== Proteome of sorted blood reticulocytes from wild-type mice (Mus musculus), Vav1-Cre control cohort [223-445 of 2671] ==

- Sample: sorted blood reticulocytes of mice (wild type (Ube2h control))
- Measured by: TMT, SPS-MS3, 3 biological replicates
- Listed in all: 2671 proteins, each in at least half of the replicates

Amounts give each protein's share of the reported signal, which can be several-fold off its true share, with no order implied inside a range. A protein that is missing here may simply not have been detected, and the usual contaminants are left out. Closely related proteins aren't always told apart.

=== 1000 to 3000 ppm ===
Symbol	Accession	Protein
Abcb10	Q9JI39	ATP-binding cassette sub-family B member 10, mitochondrial
Abcf1	Q6P542	ATP-binding cassette sub-family F member 1
Aldh1a7	O35945	Aldehyde dehydrogenase, cytosolic 1
Cul3	Q9JLV5	Cullin-3
Ddx3x	Q62167	ATP-dependent RNA helicase DDX3X
Dnaja2	Q9QYJ0	DnaJ homolog subfamily A member 2
Eif5	P59325	Eukaryotic translation initiation factor 5
Immt	Q8CAQ8	MICOS complex subunit Mic60
Prrc2c	Q3TLH4	Protein PRRC2C
Psmc4	P54775	26S proteasome regulatory subunit 6B
Psmd13	Q9WVJ2	26S proteasome non-ATPase regulatory subunit 13
Ran	P62827	GTP-binding nuclear protein Ran
Rpl21	O09167	Large ribosomal subunit protein eL21
Rps9	Q6ZWN5	Small ribosomal subunit protein uS4
Slfn14	V9GXG1	Protein SLFN14

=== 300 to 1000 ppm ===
Gene	Accession	Description
Abcg2	Q7TMS5	Broad substrate specificity ATP-binding cassette transporter ABCG2
Acaca	Q5SWU9	Acetyl-CoA carboxylase 1
Acat1	Q8QZT1	Acetyl-CoA acetyltransferase, mitochondrial
Acly	Q3V117	ATP-citrate synthase
Actr3	Q99JY9	Actin-related protein 3
Adh5	P28474	Alcohol dehydrogenase class-3
Adk	P55264	Adenosine kinase
Ahcy	P50247	Adenosylhomocysteinase
Aimp1	Q3UZG4	Aminoacyl tRNA synthase complex-interacting multifunctional protein 1
Alad	P10518	Delta-aminolevulinic acid dehydratase
Alas2	P08680	5-aminolevulinate synthase, erythroid-specific, mitochondrial
Aldh1a1	P24549	Aldehyde dehydrogenase 1A1
Aldh9a1	Q9JLJ2	4-trimethylaminobutyraldehyde dehydrogenase
Ap2b1	Q9DBG3	AP-2 complex subunit beta
Ap2m1	P84091	AP-2 complex subunit mu
Arfgef1	G3X9K3	Brefeldin A-inhibited guanine nucleotide-exchange protein 1
Arfgef2	A2A5R2	Brefeldin A-inhibited guanine nucleotide-exchange protein 2
Arhgdia	Q99PT1	Rho GDP-dissociation inhibitor 1
Arpc2	Q9CVB6	Actin-related protein 2/3 complex subunit 2
Atp1a1	Q8VDN2	Sodium/potassium-transporting ATPase subunit alpha-1
Atp5pb	Q9CQQ7	ATP synthase peripheral stalk subunit b, mitochondrial
Atp6v1a	P50516	V-type proton ATPase catalytic subunit A
Atp6v1e1	P50518	V-type proton ATPase subunit E 1
Bcat2	O35855	Branched-chain-amino-acid aminotransferase, mitochondrial
Birc6	O88738	Dual E2 ubiquitin-conjugating enzyme/E3 ubiquitin-protein ligase BIRC6
Bsg	P18572	Basigin
Calr	P14211	Calreticulin
Canx	P35564	Calnexin
Cap1	P40124	Adenylyl cyclase-associated protein 1
Capzb	A2AMW0	F-actin-capping protein subunit beta
Carm1	D3YUP1	Coactivator-associated arginine methyltransferase 1
Cars1	Q9ER72	Cysteine--tRNA ligase, cytoplasmic
Cbr1	P48758	Carbonyl reductase [NADPH] 1
Cct6a	P80317	T-complex protein 1 subunit zeta
Cdc37	Q61081	Hsp90 co-chaperone Cdc37
Chchd3	Q9CRB9	MICOS complex subunit Mic19
Cmas	A0A0R4J0B4	CMP-N-acetylneuraminic acid synthase
Copa	Q8CIE6	Coatomer subunit alpha
Copb2	O55029	Coatomer subunit beta'
Cs	Q9CZU6	Citrate synthase, mitochondrial
Csde1	Q91W50	Cold shock domain-containing protein E1
Cse1l	Q9ERK4	Exportin-2
Ctps1	P70698	CTP synthase 1
Cul1	Q9WTX6	Cullin-1
Cul4a	Q3TCH7	Cullin-4A
Ddi2	A2ADY9	Protein DDI1 homolog 2
Ddx1	Q91VR5	ATP-dependent RNA helicase DDX1
Diaph1	E9PV41	Protein diaphanous homolog 1
Dmtn	Q9WV69	Dematin
Dnajb4	Q9D832	DnaJ homolog subfamily B member 4
Ecpas	Q6PDI5	Proteasome adapter and scaffold protein ECM29
Eef1d	F6ZFU0	Elongation factor 1-delta
Eif2b3	B1AUN2	Eukaryotic translation initiation factor 2B, subunit 3
Eif2s2	Q99L45	Eukaryotic translation initiation factor 2 subunit 2
Eif2s3y	Q9Z0N2	Eukaryotic translation initiation factor 2 subunit 3, Y-linked
Eif3d	O70194	Eukaryotic translation initiation factor 3 subunit D
Eif3f	Q9DCH4	Eukaryotic translation initiation factor 3 subunit F
Eif3j2	Q66JS6	Eukaryotic translation initiation factor 3 subunit J-B
Eif4a2	P10630	Eukaryotic initiation factor 4A-II
Eif4a3	Q91VC3	Eukaryotic initiation factor 4A-III
Eif4b	Q8BGD9	Eukaryotic translation initiation factor 4B
Eps15	P42567	Epidermal growth factor receptor substrate 15
Esyt1	Q3U7R1	Extended synaptotagmin-1
Etf1	Q8BWY3	Eukaryotic peptide chain release factor subunit 1
Farsb	Q9WUA2	Phenylalanine--tRNA ligase beta subunit
Fkbp15	Q6P9Q6	FK506-binding protein 15
Fkbp4	P30416	Peptidyl-prolyl cis-trans isomerase FKBP4
Fn3krp	Q8K274	Ketosamine-3-kinase
Gars1	Q9CZD3	Glycine--tRNA ligase
Gbp7	Q91Z40	Guanylate-binding protein 7
Gclm	O09172	Glutamate--cysteine ligase regulatory subunit
Glo1	Q9CPU0	Lactoylglutathione lyase
Glod4	Q9CPV4	Glyoxalase domain-containing protein 4
Got2	P05202	Aspartate aminotransferase, mitochondrial
Gpcpd1	Q8C0L9	Glycerophosphocholine phosphodiesterase GPCPD1
Gpd2	Q64521	Glycerol-3-phosphate dehydrogenase, mitochondrial
Gpi	P06745	Glucose-6-phosphate isomerase
Gpx1	P11352	Glutathione peroxidase 1
Gstm5	P48774	Glutathione S-transferase Mu 5
Gsto1	O09131	Glutathione S-transferase omega-1
Gtpbp1	O08582	GTP-binding protein 1
H2bc24	Q8CBB6	Histone H2B
Hagh	G5E8T9	Hydroxyacylglutathione hydrolase, mitochondrial
Hbb-y	Q9CR49	Globin b1
Hk1	P17710	Hexokinase-1
Hnrnpk	B2M1R6	Heterogeneous nuclear ribonucleoprotein K
Ide	F6RPJ9	Insulin-degrading enzyme
Idh3a	A0A1L1STE6	Isocitrate dehydrogenase
Impa1	Q924B0	Inositol-1-monophosphatase
Ipo9	Q91YE6	Importin-9
Iqgap1	Q9JKF1	Ras GTPase-activating-like protein IQGAP1
Itsn1	E9Q3I5	Intersectin-1
Kif13b	A0A286YCV9	Kinesin family member 13B
Kif5b	Q61768	Kinesin-1 heavy chain
Kxd1	E9QNP0	60S ribosomal protein L40
Lap3	Q9CPY7	Cytosol aminopeptidase
Larp1	Z4YJT3	La-related protein 1
Lypla2	Q9WTL7	Acyl-protein thioesterase 2
Map2k2	Q63932	Dual specificity mitogen-activated protein kinase kinase 2
Msn	P26041	Moesin
Mthfd1l	Q3V3R1	Monofunctional C1-tetrahydrofolate synthase, mitochondrial
Nap1l1	P28656	Nucleosome assembly protein 1-like 1
Ndufs1	Q91VD9	NADH-ubiquinone oxidoreductase 75 kDa subunit, mitochondrial
Ndufs3	Q9DCT2	NADH dehydrogenase [ubiquinone] iron-sulfur protein 3, mitochondrial
Necap2	Q9D1J1	Adaptin ear-binding coat-associated protein 2
Nhlrc2	Q8BZW8	NHL repeat-containing protein 2
Npepps	Q11011	Puromycin-sensitive aminopeptidase
Nrd1	A2A9Q2	Nardilysin, N-arginine dibasic convertase, NRD convertase 1
Nsfl1c	Q9CZ44	NSFL1 cofactor p47
Ogfr	Q99PG2	Opioid growth factor receptor
Ogt	Q8CGY8	UDP-N-acetylglucosamine--peptide N-acetylglucosaminyltransferase 110 kDa subunit
Optn	Q8K3K8	Optineurin
P4hb	P09103	Protein disulfide-isomerase
Pacsin2	Q9WVE8	Protein kinase C and casein kinase substrate in neurons protein 2
Pcbp2	Q61990	Poly(rC)-binding protein 2
Pdap1	Q3UHX2	28 kDa heat- and acid-stable phosphoprotein
Pdia3	P27773	Protein disulfide-isomerase A3
Pfas	Q5SUR0	Phosphoribosylformylglycinamidine synthase
Pfn1	P62962	Profilin-1
Pgd	Q9DCD0	6-phosphogluconate dehydrogenase, decarboxylating
Pgm2	Q7TSV4	Phosphopentomutase
Pgp	Q8CHP8	Glycerol-3-phosphate phosphatase
Phpt1	Q9DAK9	14 kDa phosphohistidine phosphatase
Pitrm1	Q8K411	Presequence protease, mitochondrial
Plaa	P27612	Phospholipase A-2-activating protein
Plcl2	Q8K394	Inactive phospholipase C-like protein 2
Pnp2	Q9D8C9	Purine nucleoside phosphorylase
Ppox	P51175	Protoporphyrinogen oxidase
Ppp2r1b	Q7TNP2	Serine/threonine-protein phosphatase 2A 65 kDa regulatory subunit A beta isoform
Prdx3	P20108	Thioredoxin-dependent peroxide reductase, mitochondrial
Psma1	Q9R1P4	Proteasome subunit alpha type-1
Psma4	Q9R1P0	Proteasome subunit alpha type-4
Psma7	Q9Z2U0	Proteasome subunit alpha type-7
Psmc2	Q8BVQ9	26S proteasome AAA-ATPase subunit RPT1
Psmc3	O88685	26S proteasome regulatory subunit 6A
Psmc5	P62196	26S proteasome regulatory subunit 8
Psmc6	P62334	26S proteasome regulatory subunit 10B
Psmd4	O35226	26S proteasome non-ATPase regulatory subunit 4
Psmf1	Q8BHL8	Proteasome inhibitor PI31 subunit
Ptpa	P58389	Serine/threonine-protein phosphatase 2A activator
Ptpn6	P29351	Tyrosine-protein phosphatase non-receptor type 6
Rab11b	P46638	Ras-related protein Rab-11B
Rab1b	A0A494B945	Ras-related protein Rab-1B
Rack1	P68040	Small ribosomal subunit protein RACK1
Rpl10	Q6ZWV3	Large ribosomal subunit protein uL16
Rpl11	Q9CXW4	Large ribosomal subunit protein uL5
Rpl12	P35979	Large ribosomal subunit protein uL11
Rpl13	P47963	Large ribosomal subunit protein eL13
Rpl23a	P62751	Large ribosomal subunit protein uL23
Rpl30	P62889	Large ribosomal subunit protein eL30
Rpl32	P62911	Large ribosomal subunit protein eL32
Rpl34	Q9D1R9	Large ribosomal subunit protein eL34
Rpl36a	P83882	Large ribosomal subunit protein eL42
Rpl37a	P61514	Large ribosomal subunit protein eL43
Rpl5	P47962	Large ribosomal subunit protein uL18
Rplp0	P14869	Large ribosomal subunit protein uL10
Rps11	P62281	Small ribosomal subunit protein uS17
Rps15a	P62245	Small ribosomal subunit protein uS8
Rps17	P63276	Small ribosomal subunit protein eS17
Rps18-ps5	A0A1Y7VKY1	40S ribosomal protein S18
Rps23	P62267	Small ribosomal subunit protein uS12
Rps7	P62082	Small ribosomal subunit protein eS7
Ruvbl2	Q9WTM5	RuvB-like 2
Sars	Q8C483	Seryl-tRNA synthetase
Septin8	B1AQZ0	Septin-8
Serinc3	Q9QZI9	Serine incorporator 3
Shmt2	Q9CZN7	Serine hydroxymethyltransferase, mitochondrial
Slc25a12	Q8BH59	Electrogenic aspartate/glutamate antiporter SLC25A12, mitochondrial
Slk	O54988	STE20-like serine/threonine-protein kinase
Smc4	Q8CG47	Structural maintenance of chromosomes protein 4
Snd1	Q78PY7	Staphylococcal nuclease domain-containing protein 1
Srp54	P14576	Signal recognition particle subunit SRP54
Srp68	Q8BMA6	Signal recognition particle subunit SRP68
Srp72	F8VQC1	Signal recognition particle subunit SRP72
Steap3	E9QN92	Metalloreductase STEAP3
Stom	P54116	Stomatin
Swap70	Q6A028	Switch-associated protein 70
Tagln2	Q9WVA4	Transgelin-2
Tars1	Q9D0R2	Threonine--tRNA ligase 1, cytoplasmic
Tars3	Q8BLY2	Threonine--tRNA ligase 2, cytoplasmic
Tbca	P48428	Tubulin-specific chaperone A
Tbcel	Q8C5W3	Tubulin-specific chaperone cofactor E-like protein
Thop1	A0A0R4IZY0	Thimet oligopeptidase
Tnpo1	Q8BFY9	Transportin-1
Tpi1	P17751	Triosephosphate isomerase
Tpt1	P63028	Translationally-controlled tumor protein
Trim58	Q5NCC9	E3 ubiquitin-protein ligase TRIM58
Ttll12	Q3UDE2	Tubulin--tyrosine ligase-like protein 12
Tubb3	Q9ERD7	Tubulin beta-3 chain
Tubb4b	P68372	Tubulin beta-4B chain
Txn	P10639	Thioredoxin
Txnl1	A0A498WGD8	Thioredoxin-like protein 1
Uqcrc2	Q9DB77	Cytochrome b-c1 complex subunit 2, mitochondrial
Urod	P70697	Uroporphyrinogen decarboxylase
Uros	P51163	Uroporphyrinogen-III synthase
Usp14	Q9JMA1	Ubiquitin carboxyl-terminal hydrolase 14
Usp25	P57080	Ubiquitin carboxyl-terminal hydrolase 25
Usp4	P35123	Ubiquitin carboxyl-terminal hydrolase 4
Usp47	Q8BY87	Ubiquitin carboxyl-terminal hydrolase 47
Usp7	F8VPX1	Ubiquitin carboxyl-terminal hydrolase 7
Vcpip1	Q8CDG3	Deubiquitinating protein VCPIP1
Vdac2	Q60930	Non-selective voltage-gated ion channel VDAC2
Wipi2	Q80W47	WD repeat domain phosphoinositide-interacting protein 2
Wnk1	P83741	Serine/threonine-protein kinase WNK1
Xpnpep1	Q3UE92	Xaa-Pro aminopeptidase 1
Ywhag	P61982	14-3-3 protein gamma
Ywhaz	P63101	14-3-3 protein zeta/delta
Zzef1	A0A140LJ04	Zinc finger ZZ-type and EF-hand domain-containing protein 1